Title: NCU07321 (Magnesium-dependent phosphatase), Neurospora crassa

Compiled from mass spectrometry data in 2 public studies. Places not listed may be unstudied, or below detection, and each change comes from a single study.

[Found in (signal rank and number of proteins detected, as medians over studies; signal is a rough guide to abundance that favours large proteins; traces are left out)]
- conidia; no. 2000 of 3600 (1 study)
- cultured cells; no. 2200 of 3600 (1 study)
- mycelium; no. 2500 of 3600 (1 study)